== Mus musculus LHFPL tetraspan subfamily member 6 protein (Lhfpl6) ==

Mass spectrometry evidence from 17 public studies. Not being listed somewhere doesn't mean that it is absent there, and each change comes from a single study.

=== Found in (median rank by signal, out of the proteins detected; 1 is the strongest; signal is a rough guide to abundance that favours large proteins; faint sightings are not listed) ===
* thoracic aorta: no. 2300 of 7900 (1 study)
* primary neurons: no. 4500 of 9200 (1 study)
* hippocampus: no. 4000 of 6800 (1 study)
* embryonic fibroblasts: no. 4600 of 7700 (5 studies, 3400 to 6100)
* lung: no. 5400 of 9100 (3 studies, 4200 to 5700)
* kidney glomerulus: no. 5600 of 8800 (1 study)

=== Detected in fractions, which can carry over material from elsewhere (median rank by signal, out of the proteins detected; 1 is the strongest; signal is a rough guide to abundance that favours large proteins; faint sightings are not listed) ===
* brain endothelial cells, extracellular vesicles: no. 1300 of 4900 (1 study)

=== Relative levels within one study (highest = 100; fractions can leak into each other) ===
* fractions of 4T1 cells: small extracellular vesicles 100, motile vesicles 12, blebbisomes 9, 2800 g pellet 6, down to large extracellular vesicles 5

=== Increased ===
* mouse embryonic fibroblasts and early iPSC colonies during reprogramming with Yamanaka factors; CYLD-deficient vs wild-type, day 3 of reprogramming: quantified only in KO day 3 (n=3)

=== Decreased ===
* mouse embryonic fibroblasts and early iPSC colonies during reprogramming with Yamanaka factors; day 3 vs day 0 of reprogramming, CYLD-deficient: 3.7× (n=3)
* kidney of C57BL/6J mice; 4 weeks vs 1 week of age: 2.8× (n=10)
* quiescent primary lung fibroblasts from mice, grown to confluence in culture; 32 °C vs 37 °C, both in 350 mOsm/l medium: 1.4× (n=2)
* NIH3T3 mouse fibroblast stable clones expressing human Erk1; day 3 vs day 1 after plating, Erk1 R84S: 2.7× (n=3)

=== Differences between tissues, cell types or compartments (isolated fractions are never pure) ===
* extracellular vesicles from mouse 4T1 breast cancer cells; MoVes vs small EVs: 7.3× lower (n=3)
* extracellular vesicles from mouse 4T1 breast cancer cells; MoVes vs large EVs: 2× higher (n=3)